Cer 42:0;O2

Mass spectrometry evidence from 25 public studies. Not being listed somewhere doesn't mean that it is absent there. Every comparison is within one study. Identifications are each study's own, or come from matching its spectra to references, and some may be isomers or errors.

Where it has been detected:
blood plasma (Homo sapiens)	5 studies
uterine flush (Bos taurus)	1 study
duodenum (Canis lupus familiaris)	1 study
ileum (Canis lupus familiaris)	1 study
colon (Canis lupus familiaris)	1 study
rectum (Canis lupus familiaris)	1 study
urine (Homo sapiens)	1 study
kidney (Homo sapiens)	1 study
K562 cells (Homo sapiens)	1 study
tongue (Homo sapiens)	1 study
liver (Homo sapiens)	1 study
umbilical cord blood plasma (Homo sapiens)	1 study
cord blood plasma (Homo sapiens)	1 study
intestinal lumen (Homo sapiens)	1 study
stool (Homo sapiens)	1 study
blood serum (Homo sapiens)	1 study
MIA PaCa-2 cells (Homo sapiens)	1 study
juvenile whole animal (Metacarcinus magister)	1 study
cecal contents (Mus musculus)	1 study
gastric antrum (Mus musculus)	1 study
gastric corpus (Mus musculus)	1 study
blood serum (Mus musculus)	1 study
blood serum (Mus musculus with Toxoplasma gondii)	1 study
liver (Mus musculus)	1 study
cerebral cortex (Mus musculus)	1 study
feces (Mus musculus)	1 study
blood serum (Rattus norvegicus)	1 study
lung (Rattus norvegicus)	1 study
liver (Rattus norvegicus)	1 study

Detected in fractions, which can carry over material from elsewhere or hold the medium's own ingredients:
culture medium (Cricetulus griseus)	1 study
gastric antrum, isolated glands (Mus musculus)	1 study
gastric corpus, isolated glands (Mus musculus)	1 study

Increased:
Toxoplasma gondii infection (9 weeks) vs uninfected — serum of adult male C57BL/6 mice — 1.6x (n=8)
high fat diet vs control diet, in Chchd10 S55L mutant mice — serum of 250-day-old female mice — 1.7x (n=6)
specific-pathogen-free microbiota vs germ-free — feces of adult C57BL/6 mice — 2.7x (n=6)

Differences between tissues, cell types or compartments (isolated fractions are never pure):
cord blood vs first trimester maternal plasma — Homo sapiens — 2.2x higher (n=44)